**carA (Carbamoyl phosphate synthase small chain) in Escherichia coli**

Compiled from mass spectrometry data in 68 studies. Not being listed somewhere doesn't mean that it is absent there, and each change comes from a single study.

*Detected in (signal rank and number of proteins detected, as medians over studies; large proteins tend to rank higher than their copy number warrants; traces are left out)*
- biofilm — #390 of 2100 (2 studies, 82 to 700)
- cultured cells (Escherichia coli with Piromyces finnis) — #370 of 1600 (1 study)
- cultured cells — #440 of 1800 (58 studies, middle half 240 to 750)
- biofilm (Proteus mirabilis with Escherichia coli) — #1000 of 5300 (1 study)
- bdelloplasts (Escherichia coli with Bdellovibrio bacteriovorus) — #410 of 670 (1 study)
- cultured cells (Escherichia coli with Escherichia virus T7) — #900 of 2700 (1 study)
- biofilm (Proteus mirabilis with Escherichia coli with Enterococcus faecalis) — #1400 of 5700 (1 study)
- cultured cells (Escherichia coli with Escherichia phage hildybeyeler) — #1600 of 2400 (1 study)
- SNU-C5 cells (Homo sapiens with Escherichia coli) — #4200 of 9100 (1 study)

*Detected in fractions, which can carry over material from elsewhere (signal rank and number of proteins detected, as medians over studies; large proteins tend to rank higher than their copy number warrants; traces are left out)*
- cultured cells, soluble high molecular weight fraction — #100 of 1800 (1 study)
- cultured cells, soluble fraction — #130 of 2100 (1 study)
- culture medium (Escherichia phage lambda with Escherichia coli) — #150 of 1500 (1 study)
- cultured cells, insoluble fraction — #290 of 2100 (1 study)
- cultured cells, protein aggregates — #420 of 2400 (1 study)

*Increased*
- ssrA deletion vs wild type, both with pMW118 vector — Escherichia coli BW25113 cultures carrying the pMW118 vector — 2.9-fold (n=3)
- miaA deletion vs wild type — extraintestinal pathogenic Escherichia coli strain UTI89 grown in LB to mid-log phase — 1.9-fold (n=3)
- exponential phase vs lag phase — Escherichia coli K-12 DH5α cells grown in M9LB medium — 1.7-fold (n=3)
- lon E240K suppressor vs rnpA49 parent, both at 30 C — Escherichia coli K-12 MG1655 cultures — 2.5-fold (n=2)
- lon E240K suppressor vs rnpA49 parent, both at 40 C — Escherichia coli K-12 MG1655 cultures — 3.3-fold (n=2)
- 5x rnpA49 amplification vs rnpA49 parent, both at 30 C — Escherichia coli K-12 MG1655 cultures — 3.1-fold (n=2)
- 5x rnpA49 amplification vs rnpA49 parent, both at 40 C — Escherichia coli K-12 MG1655 cultures — 2.7-fold (n=2)
- 0.95 mM glyphosate from start (chronic) vs vehicle control — Escherichia coli K-12 MG1655 cultures in minimal medium — 1.6-fold (n=3)
- argR deletion vs wild type, both in glucose plus L-arginine — Escherichia coli BW25113 cells grown in M9 minimal medium — 1.8-fold (n=3)
- glucose plus casamino acids vs glucose only, strain LY177 — Escherichia coli cells grown in M9 minimal medium — 1.6-fold (n=3)
- tolC ybjP double deletion vs wild type, exponential phase — Escherichia coli BW25113 cells grown in Mueller Hinton broth, exponential phase — 11-fold (n=3)
- 0.5 mM IPTG vs no IPTG, phaB plasmid — engineered E. coli strain MX203 cultures — 1.9-fold (n=3)
- EPEC-1 TirAA infection (2 h) vs uninfected — human SNU-C5 colorectal cancer cells — 23-fold (n=2)

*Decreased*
- dnaKJ deletion vs wild type — Escherichia coli MG1655 cells grown in LB — 2-fold (n=2)
- dnaKJ and lon deletion vs wild type — Escherichia coli MG1655 cells grown in LB — 2.3-fold (n=2)
- editing-deficient IleRS vs wild-type IleRS, both with clpB deletion and valine added — Escherichia coli K-12 cells — 1.7-fold (n=4)
- combined ettA, uup, yheS and ybiT deletion vs wild type — Escherichia coli BW25113 total proteome — 3.4-fold (n=2)
- rpoB H526Y mutant vs wild type — Escherichia coli MG1655 cultures grown to mid-log phase — 3.5-fold (n=3)
- sdsR deletion vs wild type — Escherichia coli K-12 MG1655 cells grown in Gutnick minimal medium and nitrogen-starved for 24 h — 1.8-fold (n=3)
- Resc4 expression vs natural metC expression — soluble fraction of E. coli delta metC cells grown in minimal medium to stationary phase — 2.3-fold (n=3)